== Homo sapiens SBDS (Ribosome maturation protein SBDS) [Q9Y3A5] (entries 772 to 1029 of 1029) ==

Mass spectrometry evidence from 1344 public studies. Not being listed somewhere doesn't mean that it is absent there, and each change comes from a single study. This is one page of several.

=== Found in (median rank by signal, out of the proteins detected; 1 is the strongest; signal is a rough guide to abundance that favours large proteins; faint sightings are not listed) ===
peripheral blood AML blasts  no. 2900 of 5500 (1 study)
stem cell-derived islets  no. 2800 of 4700 (1 study)
peripheral blood leukocytes  no. 2700 of 4100 (1 study)
vertebra bone marrow  no. 3100 of 5400 (1 study)
acute myeloid leukemia cells  no. 2800 of 4300 (1 study)
iPSC-derived cardiomyocyte differentiation culture  no. 2800 of 4400 (1 study)
ML-2 cells  no. 3300 of 5800 (1 study)
blood neutrophils  no. 3200 of 5000 (1 study)
NCI-H929 cells  no. 4300 of 8500 (1 study)
tonsil  no. 3300 of 5000 (1 study)
JJN-3 cells  no. 4400 of 8400 (1 study)
mammary xenograft tumor (Homo sapiens with Mus musculus)  no. 4400 of 8100 (1 study)
hESC-derived organoids  no. 4600 of 7200 (1 study)
D283 Med cells  no. 5500 of 9600 (1 study)

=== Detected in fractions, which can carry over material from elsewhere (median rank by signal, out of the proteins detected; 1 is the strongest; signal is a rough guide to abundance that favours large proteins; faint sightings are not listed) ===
aorta, heparin cation exchange peak  no. 59 of 1900 (1 study)
IMR-90 cells, insoluble fraction  no. 230 of 7300 (1 study)
OE21 cells, culture medium  no. 110 of 1200 (1 study)
HEK293F cells, sucrose cushion pellet  no. 170 of 2000 (1 study)
cingulate gyrus, sarkosyl-insoluble fraction  no. 140 of 1100 (1 study)
spinal cord, synaptoneurosomes  no. 420 of 5500 (1 study)
brain white matter, myelin  no. 400 of 4600 (1 study)
K562 cells, NP-40-soluble fraction  no. 460 of 5400 (1 study)
MDA-MB-231 cells, cytosol  no. 410 of 4200 (1 study)
MDA-MB-231 cells, nucleus  no. 480 of 4600 (1 study)
LS1034 cells, culture medium  no. 550 of 5700 (1 study)
aorta, whole extract  no. 340 of 2000 (1 study)
brain microvascular endothelial cells, extracellular vesicles  no. 410 of 2900 (1 study)
H1299 cells, nuclear inclusions  no. 450 of 3300 (1 study)
foreskin fibroblasts, cytoplasm  no. 620 of 5900 (1 study)
HEK293T cells, microsomes  no. 660 of 6400 (1 study)
fibroblasts, organelles  no. 690 of 6700 (1 study)
MDA-MB-231 cells, culture medium  no. 440 of 2500 (2 studies, 420 to 460)
fibroblasts, organelles (Homo sapiens with Murine respirovirus)  no. 770 of 6700 (1 study)
engineered vascular tissue, ECM-enriched extract (guanidine)  no. 850 of 7800 (1 study)
BEAS-2B cells, nucleus  no. 570 of 3600 (1 study)
H1975 cells, culture medium  no. 330 of 1200 (1 study)
HBEC34-KT cells, culture medium  no. 700 of 5000 (1 study)
MCF7 cells, extracellular vesicles  no. 510 of 2600 (1 study)
HUVEC, culture medium  no. 560 of 3100 (1 study)
umbilical vein endothelial cells, mitochondria (Homo sapiens with Acinetobacter baumannii)  no. 520 of 2600 (1 study)
Huh7 cells, cytoplasm  no. 780 of 5700 (1 study)
HEK293 cells, culture medium  no. 520 of 2500 (1 study)
appendix, lysosome-enriched fraction  no. 480 of 2100 (1 study)
brain microvascular endothelial cells, culture medium  no. 430 of 1700 (1 study)
NCI-H2081 cells, culture medium  no. 420 of 1400 (1 study)
KM12L4a cells, culture medium  no. 600 of 2700 (1 study)
HEK293T cells, extracellular vesicles  no. 730 of 4200 (1 study)
iPSC-derived cardiac fibroblast matrix, decellularized extracellular matrix  no. 870 of 5700 (1 study)
myoblasts, membranes  no. 650 of 3000 (1 study)
engineered vascular tissue, soluble extract  no. 1100 of 8100 (1 study)
16HBE14o- cells, microvesicles  no. 750 of 3800 (1 study)
PANC-1 cells, extracellular vesicles  no. 620 of 2500 (1 study)
iPSC-derived astrocytes, culture medium  no. 700 of 3100 (1 study)
MIA PaCa-2 cells, soluble fraction  no. 560 of 2000 (1 study)
SK-BR-3 cells, membranes  no. 620 of 2500 (1 study)
brain, sarkosyl-insoluble fraction  no. 630 of 2500 (1 study)
Expi293F cells, extracellular vesicles  no. 700 of 2900 (1 study)
MIA PaCa-2 cells, culture medium  no. 660 of 2600 (1 study)
iPSC-derived astrocytes, extracellular vesicles  no. 790 of 3600 (1 study)
white matter, extracellular vesicles  no. 790 of 3500 (1 study)
Huh7 cells, nucleus  no. 890 of 4200 (1 study)
LoVo cells, culture medium  no. 630 of 2100 (1 study)
HT-29 cells, extracellular vesicles  no. 660 of 2300 (1 study)
myotubes, culture medium  no. 690 of 2500 (1 study)
fibroblasts, cytosol  no. 1100 of 6100 (1 study)
HEK293F cells, cytosol  no. 760 of 2900 (1 study)
cerebral cortex, synaptoneurosomes  no. 1100 of 5400 (1 study)
fibroblasts, cytosol (Homo sapiens with Murine respirovirus)  no. 1100 of 5900 (1 study)
naive pluripotent stem cells, chromatin  no. 1100 of 5600 (1 study)
ASC52telo cells, extracellular vesicles  no. 930 of 3700 (1 study)
NCCIT cells, membranes  no. 890 of 3400 (1 study)
HNSCC cell lines, culture medium  no. 840 of 3000 (1 study)
BEAS-2B cells, cytoplasm  no. 960 of 3800 (1 study)
RPE1 cells, chromatin  no. 1100 of 4600 (1 study)
HEK293 cells, cytosol  no. 930 of 3500 (1 study)
pancreatic cancer cell lines, culture medium  no. 1000 of 4100 (1 study)
HEK293 cells, nucleoplasm  no. 1000 of 4000 (1 study)
iPSC-derived astrocytes, extracellular vesicles (Homo sapiens with JC polyomavirus)  no. 970 of 3600 (1 study)
vascular smooth muscle cells, extracellular vesicles  no. 1000 of 3900 (1 study)
LNCaP cells, extracellular vesicles  no. 1000 of 3800 (1 study)
HEK293F cells, cytoplasm  no. 1200 of 5700 (1 study)
K562 cells, lysosomal insoluble fraction  no. 1000 of 3600 (1 study)
bronchial epithelial cells, mucus  no. 1100 of 4000 (1 study)
lung cancer cell lines, culture medium  no. 1100 of 4100 (1 study)
liver, microsomes  no. 1100 of 3800 (1 study)
glioblastoma cells, mitochondria-associated membranes  no. 1500 of 7500 (1 study)
nasal epithelial cells, mucus  no. 1100 of 4000 (1 study)
MDA-MB-231 cells, membranes  no. 1200 of 4300 (1 study)
IMR-90 cells, soluble fraction  no. 1600 of 7100 (1 study)
SW480 cells, culture medium  no. 1400 of 5100 (1 study)
16HBE14o- cells, microvesicles (Homo sapiens with Mycobacteroides abscessus)  no. 1300 of 4500 (1 study)
HEK293 cells, soluble fraction  no. 1300 of 4300 (1 study)
A549 cells, early endosomes (Homo sapiens with Influenza A virus)  no. 1700 of 7400 (1 study)
fibroblasts, nucleus  no. 1600 of 6600 (1 study)
metastatic melanoma tissue, extracellular vesicles  no. 1600 of 6000 (1 study)
fibroblasts, nucleus (Homo sapiens with Murine respirovirus)  no. 1700 of 6600 (1 study)
A549 cells, late endosomes (Homo sapiens with Influenza A virus)  no. 1900 of 7200 (1 study)
angular gyrus, sarkosyl-insoluble fraction  no. 2200 of 7500 (1 study)

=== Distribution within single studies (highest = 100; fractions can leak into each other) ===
kidney cancer cell lines 100, thyroid cancer cells 94, pleura cancer cell lines 90, large intestine cancer cell lines 70, down to upper aerodigestive tract cancer cell lines 37
BT-20 cells 100, T47D cells 79, SUM149PT cells 51, MDA-MB-157 cells 48, down to HCC38 cells 29
hepatic stellate cells 100, liver sinusoidal endothelial cells 91, hepatocytes 20, Kupffer cells 16
foreskin fibroblasts 100, embryoid bodies 29, induced pluripotent stem cells 28
RKO cells 100, HT-29 cells 60, induced pluripotent stem cells 45
foreskin fibroblasts 100, embryoid bodies 47, embryonic stem cells 37
foreskin fibroblasts 100, embryoid bodies 60, embryonic stem cells 46
KG-1 cells 100, U-937 cells 92, UT-7 cells 86, NB4 cells 84, down to ML-2 cells 27
SK-MEL-3 cells 100, SH-4 cells 57, G-361 cells 54, A375 cells 43, down to SK-MEL-1 cells 30
TANOUE cells 100, MN-60 cells 84, ALL-PO cells 58, COG-LL-356h cells 56, down to RPMI-8402 cells 27
SU.86.86 cells 100, TT cells 90, COR-L24 cells 81, KYSE-270 cells 49
foreskin fibroblasts 100, 2102Ep cells 68, embryonic stem cells 40
SK-BR-3 cells membranes 100, Caco-2 cells membranes 25, PNT2 cells membranes 11
MKN cells 100, NUGC cells 59, HFE cells 26
HUVEC 100, iPSC-derived endothelial cells 87, induced pluripotent stem cells 16
HEK293T cells 100, CAL-33 cells 64, SK-N-AS cells 61, Jurkat cells 25
adipocytes 100, white adipose tissue 62, stromal vascular fraction 36
SNU-387 cells 100, PLC/PRF/5 cells 94, SNU-182 cells 93, Hep3B cells 82, down to HLE cells 49
K562 cells 100, NCI-H2030 cells 82, NCI-H1975 cells 80, BLM cells 78, down to Jurkat cells 21
SW1990 cells 100, AsPC-1 cells 47, PANC-1 cells 31, Panc 10.05 cells 26, down to HPAC cells 12
NCI-H1975 cells culture medium 100, NCI-H1437 cells culture medium 37, NCI-H23 cells culture medium 33
GIN31 cells 100, GIN28 cells 60, GIN8 cells 40, astrocytes 17
GIN31 cells membranes 100, GIN28 cells membranes 59, GIN8 cells membranes 50, astrocytes membranes 45
pancreatic stellate cells 100, PANC-1 and stellate cell co-culture 43, PANC-1 cells 32
KURAMOCHI cells 100, ES-2 cells 90, CaOV3 cells 83, OVSAHO cells 72, down to NIH:OVCAR-3 cells 34
gastric tumor stroma 100, gastric tumor tissue 55, gastric tumor tissue immune cells 44
K562 cells 100, NOMO-1 cells 34, MOLM-16 cells 31
MDA-MB-231 cells 100, MCF10A cells 67, BT-549 cells 48
fractions of aorta: heparin cation exchange peak 100, whole extract 5, anion exchange late peak 1

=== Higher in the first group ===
long-term zinc treatment vs untreated, in human 22Rv1 prostate cancer cells: 2x (n=3)
PeS-9 (4 µM, 48 h) vs DMSO vehicle, in human 22Rv1 prostate cancer cells: quantified only in PeS-9 48 h (n=3)
SARS-CoV-2 infection (24 h) vs mock, in human Calu-3 cells: 1.6x (n=3)
day 70 vs day 0 of differentiation, in human cerebral organoids derived from stem cells: 1.4x (n=4)
day 120 vs day 0 of differentiation, in human cerebral organoids derived from stem cells: 1.7x (n=4)
24 h after BCR stimulation vs before stimulation, in primary chronic lymphocytic leukemia B cells from peripheral blood of patients, cultured ex vivo: 1.6x (n=6)
48 h after BCR stimulation vs before stimulation, in primary chronic lymphocytic leukemia B cells from peripheral blood of patients, cultured ex vivo: 1.7x (n=6)
96 h after BCR stimulation vs before stimulation, in primary chronic lymphocytic leukemia B cells from peripheral blood of patients, cultured ex vivo: 2.5x (n=6)
cortical organoids (IDMA medium) vs undifferentiated iPSCs, in 10-week cortical organoids differentiated from human induced pluripotent stem cells vs human induced pluripotent stem cells (UCLiOO017-A-1 line): 1.6x (n=3)
120 days of differentiation vs undifferentiated stem cells, in human neocortex-derived neuroepithelial stem cell cultures: 2x (n=2)
cerebral amyloid angiopathy vs non-demented controls (Braak 0-3), in frontal cortex tissue homogenates from human donors: 1.6x (n=5)
5 µM FRB44 vs untreated, in patient-derived GNS166 glioma stem cells cultured as adherent neural stem cell cultures: 1.7x (n=4)
5 µM FRB56 vs untreated, in patient-derived GNS166 glioma stem cells cultured as adherent neural stem cell cultures: 1.8x (n=4)
BRG1 knockout after 8 months vs early time point, in human HCT116 colorectal cancer cells: 1.3x (n=2)
auxin-induced UPF1 depletion (24 h) vs DMSO, in human HCT116 cells with auxin-inducible degron-tagged UPF1: 1.5x (n=4)
heat shock vs control, in crude chromatin fraction of human HEK293 cells: 1.6x (n=3)
heat shock followed by recovery vs control, in crude chromatin fraction of human HEK293 cells: 1.5x (n=3)
MG132 vs DMSO in cysteine-free medium, in human HEK293T cells: 1.8x (n=4)
day 12 of hepatogenic differentiation vs day 0 undifferentiated, in human induced pluripotent stem cells undergoing hepatogenic differentiation: 2.6x (n=4)
day 12 of HC3X differentiation vs day 0 undifferentiated, in human induced pluripotent stem cells undergoing hepatogenic differentiation: 2.3x (n=4)
day 20 of HC3X differentiation vs day 0 undifferentiated, in human induced pluripotent stem cells undergoing hepatogenic differentiation: 2x (n=4)
HNF4A DNA-binding domain deletion vs wild type, at day 16, in immature hepatocytes (day 16 of differentiation) derived from human embryonic stem cells: 1.7x (n=4)
elesclomol with CuCl2 vs vehicle (DMSO), in human HT-1080 fibrosarcoma cells: 1.4x (n=3)
induced hepatocytes vs iPSCs, both control, in induced hepatocytes differentiated from human iPSCs in culture vs human induced pluripotent stem cells: 1.7x (n=5)
day 1 vs day 0 of neuronal differentiation, in H9 human embryonic stem cells differentiating into induced neurons by NGN2 induction: 1.4x (n=2)
day 2 vs day 0 of neuronal differentiation, in H9 human embryonic stem cells differentiating into induced neurons by NGN2 induction: 1.5x (n=2)
day 4 vs day 0 of neuronal differentiation, in H9 human embryonic stem cells differentiating into induced neurons by NGN2 induction: 1.6x (n=2)
day 6 vs day 0 of neuronal differentiation, in H9 human embryonic stem cells differentiating into induced neurons by NGN2 induction: 1.6x (n=2); this study has 3 more such comparisons
day 7 of neuronal induction vs undifferentiated iPSCs, in human iPSC-derived cells carrying doxycycline-inducible NGN2, cultured feeder-free: 2x (n=3)
day 14 of neuronal induction vs undifferentiated iPSCs, in human iPSC-derived cells carrying doxycycline-inducible NGN2, cultured feeder-free: 1.8x (n=3)
day 60 vs day 5 of maturation, wild type, in human iPSC-derived cardiomyocytes: 3.5x (n=3)
iPSC-derived endothelial cells (day 21) vs undifferentiated iPSCs, in human iPSC-derived endothelial cells vs human induced pluripotent stem cells: 5.3x (n=3)
day 17 of differentiation vs day 0, in human induced pluripotent stem cells differentiated into keratinocytes in culture: 1.7x (n=5)
day 3 of neuronal differentiation vs undifferentiated iPSCs, in human KOLF2.1J iPSCs differentiated into neurons in culture: 1.9x (n=5)
day 3 vs day 0 of doxycycline-induced NGN3 differentiation, in human NGN3-inducible iPSC-derived neurons (NGN3m line) differentiated in culture: 1.7x (n=3)
day 4 of differentiation vs day 0 iPSCs, in human Ff-I01 iPSCs differentiated into hepatocyte-like cells in 2D culture: 2.3x (n=2)
day 21 of differentiation vs day 0 iPSCs, in human Ff-I01 iPSCs differentiated into hepatocyte-like cells in 2D culture: 2.9x (n=3)
differentiation day 3 (72 h) vs proliferating myoblasts (day -1), in immortalized human KM155C25 skeletal muscle satellite cells: 1.7x (n=3)
differentiation day 4 (96 h) vs proliferating myoblasts (day -1), in immortalized human KM155C25 skeletal muscle satellite cells: 1.9x (n=3)
severe alcohol-related hepatitis vs healthy liver, in RIPA-insoluble protein fraction of human liver tissue: 1.5x (n=11)
M2 macrophages vs monocytes, in monocyte-derived myeloid cells from healthy human blood donors vs monocytes from healthy human blood donors: 2x (n=3)
palbociclib (7 days) vs DMSO, in serum-free culture medium of human MDA-MB-231 breast cancer cells: 1.6x (n=3)
Plasmax vs DMEM culture medium, in human MDA-MB-231BR breast cancer cells: quantified only in Plasmax (n=3)
formalin-fixed paraffin-embedded vs fresh frozen preservation, in WHO grade I meningioma tumour tissue from patients: 2x (n=8)
PMA (96 h) vs untreated, in human MO3.13 oligodendroglial cell line: 1.7x (n=3)
PMA vs untreated, in human MO3.13 oligodendroglial cell line: 1.9x (n=3)
day 59 duct-like organoids vs day 13 pancreatic progenitors, in pancreatic cells differentiated in vitro from human embryonic stem cell line HUES8: 1.4x (n=3)
day 8 vs day 0 of neuronal induction, 2D culture, in human ReNcell neural stem cells differentiated into neurons: 1.4x (n=2)
day 18 vs day 0 of neuronal induction, 2D culture, in human ReNcell neural stem cells differentiated into neurons: 1.3x (n=2)
48 h after enzymatic dissociation vs undissociated monolayer, in human induced pluripotent stem cell-derived retinal pigment epithelium monolayers: 1.3x (n=3)
FLCN knockout vs FLCN wild-type, in human RPTEC/TERT1 renal proximal tubular epithelial cells: 1.6x (n=3)
VZV infection (48 h) vs uninfected, in human SK-N-BE2 neuroblastoma cells: 1.5x (n=12)
500 nM decitabine vs untreated, in human SKOV3-IP1 ovarian cancer cells: 1.6x (n=3)
Pladienolide B (1.5 nM, 48 h) vs untreated, in human SW620 colorectal adenocarcinoma cells: 1.3x (n=3)
chronic vs acute stimulation at day 6, in in vitro stimulated primary human T cells: 1.6x (n=3)
chronic vs acute stimulation at day 8, in in vitro stimulated primary human T cells: 1.8x (n=3)

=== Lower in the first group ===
22Rv1 prostate cancer cells vs benign RWPE-1 cells, both in MEM, in human 22Rv1 prostate cancer cells vs human RWPE-1 benign prostate epithelial cells: 1.6x (n=3)
SARS-CoV-2 infection vs mock, in primary human brain astrocytes cultured from healthy cortical tissue: 1.4x (n=3)
HIV-1 and SARS-CoV-2 co-infection vs mock, in primary human brain astrocytes cultured from healthy cortical tissue: 1.6x (n=3)
EBV infection (28 days) vs uninfected, in primary B cells isolated from human peripheral blood and cultured: 1.4x (n=3)
30 days of differentiation vs undifferentiated stem cells, in human neocortex-derived neuroepithelial stem cell cultures: 1.5x (n=3)
Barrett's esophagus vs normal esophagus, in esophageal biopsies from humans: 2.5x (n=5)
SBDS siRNA vs AllStars control siRNA, 2 days, in human foreskin fibroblast line hFF: 2x (n=3)
SBDS siRNA vs AllStars control siRNA, 4 days, in human foreskin fibroblast line hFF: 2.2x (n=3)
YRDC knockdown vs control knockdown, both in high threonine medium, in human GSC456 glioblastoma stem cells: 1.3x (n=4)
high-dose deoxynivalenol vs DMSO vehicle, in differentiated human HepaRG hepatocyte-like cells: 1.7x (n=4)
HNF4A DNA-binding domain deletion vs wild type, at day 9, in hepatic progenitor cells (day 9 of differentiation) derived from human embryonic stem cells: 2.2x (n=4)
MG132 (from 2 h after infection) vs no MG132, in vaccinia virus infection at 12 h, in human HFFF-TERT fibroblasts: 1.3x (n=3)
day 7 vs day 0 of differentiation, in human imBMEP-A immortalized bone marrow erythroid progenitor cells: 2.6x (n=8)
iPSC 201B7 vs parental dermal fibroblasts, in human induced pluripotent stem cells 201B7 vs human dermal fibroblasts HDF1388 in culture: 9x (n=3)
aneurysm tissue without thrombus vs control aorta, in infrarenal abdominal aorta tissue from human adults: 3x (n=5)
day 5 vs day 3 of doxycycline-induced NGN3 differentiation, in human NGN3-inducible iPSC-derived neurons (NGN3m line) differentiated in culture: 1.5x (n=3)
LNCaP prostate cancer cells vs benign RWPE-1 cells, both in MEM, in human LNCaP prostate cancer cells vs human RWPE-1 benign prostate epithelial cells: 2x (n=3)
CAF-induced MDSC vs immature dendritic cells, in monocyte-derived myeloid cells from healthy human blood donors: 1.7x (n=3)
PRLX-93936 (500 nM, 10 h) vs DMSO, in human PANC-1 pancreatic cancer cells: 1.6x (n=3)
500 nM brequinar (7 days) vs DMSO, in human PaTu-8902 pancreatic cancer cells: 1.5x (n=3)
differentiated vs undifferentiated, wild type, in human SH-SY5Y neuroblastoma cells: 1.7x (n=3)
2 days after wounding vs 1 day after wounding, in full-thickness skin biopsies from leg wounds of healthy older adults: 1.6x (n=14)
7 days after wounding vs 1 day after wounding, in full-thickness skin biopsies from leg wounds of healthy older adults: 1.7x (n=14)
oxaliplatin vs untreated, both with OGT knockdown, in human SW620 colorectal cancer cells: 1.9x (n=3)

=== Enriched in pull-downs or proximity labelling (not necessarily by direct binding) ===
Nsp1 pull-down vs control pull-down, in affinity purifications from human cells expressing SARS-CoV-2 Nsp1: quantified only in Nsp1 (n=3)
ATP5A pull-down vs mitochondrial-targeted control, empty vector, DMSO, in streptavidin pull-downs of mitochondrial fractions from human cultured cells expressing TurboID (BF) fusions: 2.4x (n=3)
FLAG-PYROXD1 pull-down vs parental control, without NADP+, in anti-FLAG immunoprecipitates from human HEK293 cells expressing FLAG-PYROXD1 vs anti-FLAG immunoprecipitates from human HEK293 cells (parental): 2.1x (n=3)
wild-type FUBI-eS30-StHA pull-down vs HASt-GFP pull-down, in StrepTactin pull-downs from human HEK293 Flp-In T-REx cells: quantified only in FUBI-eS30 WT (n=3)
G73,74A FUBI-eS30-StHA pull-down vs HASt-GFP pull-down, in StrepTactin pull-downs from human HEK293 Flp-In T-REx cells: quantified only in G73,74A mutant (n=3)
alkyne probe ABP816 pull-down vs DMSO, in streptavidin pull-downs of probe-labelled HEK293 cell lysate: quantified only in Probe ABP816 (n=3)
HA-CCDC127 pull-down vs mock, both in FAM136A knockout cells, in anti-HA immunoprecipitates from human HEK293 Flp-In T-REx FAM136A knockout cells grown on glucose: quantified only in HA-CCDC127 (n=4)
FAM134C homodimer pull-down vs Venus fragments alone, in anti-GFP pull-downs from human HEK293T cells transiently expressing split-Venus fragments: 2.6x (n=3)
RPL19-9xFLAG pull-down vs parental HEK293T pull-down, in anti-FLAG pull-downs from human HEK293T cells: quantified only in RPL19 bait (n=4)
RPL28-9xFLAG pull-down vs parental HEK293T pull-down, in anti-FLAG pull-downs from human HEK293T cells: quantified only in RPL28 bait (n=4)
STAT1-TurboID vs TurboID-GFP, no IFN-α2, in streptavidin pull-downs of biotinylated proteins from human MRC-5/hTERT lung fibroblasts expressing TurboID fusions: 4.9x (n=3)
STAT1-TurboID vs TurboID-GFP, both with IFN-α2 for 20 min, in streptavidin pull-downs of biotinylated proteins from human MRC-5/hTERT lung fibroblasts expressing TurboID fusions: 5.3x (n=3)
STAT1-TurboID vs TurboID-GFP, both with IFN-α2 for 120 min, in streptavidin pull-downs of biotinylated proteins from human MRC-5/hTERT lung fibroblasts expressing TurboID fusions: 3.8x (n=3)
surface-biotinylated capture vs control capture, hypoxia, in streptavidin pull-downs from patient-derived glioblastoma culture U3017MG: quantified only in Surface hypoxia (n=3)

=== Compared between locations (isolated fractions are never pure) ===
primary adipocytes vs stromal vascular fraction, in Homo sapiens: 2.8x higher (n=7)
anion exchange early peak vs protein extract, in guanidine-HCl extracts of thoracic aortic aneurysm tissue from patients: 3.3x lower (n=3)
anion exchange late peak vs protein extract, in guanidine-HCl extracts of thoracic aortic aneurysm tissue from patients: 3.8x lower (n=4)
heparin cation exchange peak vs protein extract, in guanidine-HCl extracts of thoracic aortic aneurysm tissue from patients: 16x higher (n=4)
density fraction 7 (mitochondria-enriched EVs) vs fraction 4 (endo-lysosomal-enriched EVs), in extracellular vesicles isolated by density gradient from postmortem brain tissue of individuals with Alzheimer's disease: 2x lower (n=8)
density fraction 8 vs fraction 1, in extracellular vesicles isolated by density gradient from postmortem brain tissue of individuals with Alzheimer's disease: 2.4x lower (n=5)
immune-enriched vs tumor-enriched cellular neighborhood, in archival FFPE triple-negative breast cancer tissue, laser-microdissected cellular neighborhoods: 1.8x lower (n=4)
nucleus vs cytosol, resting cells, in Homo sapiens CD4+ T cells: 4.2x lower (n=3)
membrane/organelle fraction vs cytosol, resting cells, in Homo sapiens CD4+ T cells: 2.4x lower (n=3)
nucleus vs cytoplasm in mock-infected cells, in Homo sapiens cultured cells: 5x lower (n=4)
supermeres vs extracellular vesicle pellet, 3D culture, in conditioned medium of human DiFi colorectal cancer cells: quantified only in EV pellet 3D (n=3)
embryonic stem cells vs foreskin fibroblasts, in Homo sapiens: 2.5x lower (n=3)
fibroblasts vs iPSCs, in Homo sapiens: 3.6x higher (n=3)
foreskin fibroblasts vs H9 embryonic stem cells, in Homo sapiens: 2.7x higher (n=3)
foreskin fibroblasts vs HS980 embryonic stem cells, in Homo sapiens: 2.2x higher (n=3)
nuclear vs cytoplasmic fraction, mock-infected, in Homo sapiens foreskin fibroblasts: 9.1x lower (n=3)
tumor cell regions vs cancer-associated fibroblast regions, in Homo sapiens: 1.8x lower (n=3)
nuclear fraction vs cytoplasmic fraction, in Homo sapiens HEK293F cells: 2.9x lower (n=4)
microsomes vs cell lysate, in human HEK293T cells expressing cleavable epitope-tagged SEC61b: 1.4x lower (n=3)
hepatic stellate cells vs hepatocytes, in Homo sapiens: 4.7x higher (n=3)
HT-29 cells vs iPSCs, in Homo sapiens: 1.3x higher (n=3)
HUVECs vs iPSCs, in Homo sapiens: 4.5x higher (n=3)
hiPS cells vs HEK293 cells, both carrying inducible KRAB-dCas9, in Homo sapiens: 7.6x lower (n=3)
KURAMOCHI vs NIHOVCAR3 cells, in Homo sapiens: 2.9x higher (n=6)
liver sinusoidal endothelial cells vs hepatocytes, in Homo sapiens: 4.6x higher (n=3)
stroma vs tumor epithelium, in Homo sapiens: 1.7x higher (n=15)
PC3 vs 22RV1 cells, both vehicle controls in full medium, in Homo sapiens: 3.1x higher (n=2)
RKO cells vs iPSCs, in Homo sapiens: 2.2x higher (n=3)
SCC-25 cells vs HSC-6 cells, in Homo sapiens: quantified only in SCC-25 (n=3)
extruded nanovesicles vs whole cell lysate, in Homo sapiens trophectoderm stem cells: 2.7x lower (n=5)
whole adipose tissue vs stromal vascular fraction, in Homo sapiens: 1.8x higher (n=7)
white matter vs cortex in control brain, in laser-microdissected formalin-fixed post-mortem human brain tissue: 3.3x higher (n=3)

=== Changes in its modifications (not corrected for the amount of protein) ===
K33 acetylation (Q9Y3A5): HDAC3 knockout with catalytically inactive HDAC3 vs wild type, in human HAP1 cells: 1.5x lower (n=3)
K98 acetylation (Q9Y3A5): HDAC3 knockout with catalytically inactive HDAC3 vs wild type, in human HAP1 cells: 1.4x lower (n=3)
S2 phosphorylation (Q9Y3A5): 10% serum (10 min) vs untreated, in human cardiac myocytes (HCM) in culture: 2x lower (n=4)
S2 phosphorylation (Q9Y3A5): 10% serum (10 min) vs untreated, in human ML-1 cells: 1.9x lower (n=4)
T5 phosphorylation (Q9Y3A5): 10% serum (10 min) vs untreated, in human cardiac myocytes (HCM) in culture: 3x lower (n=4)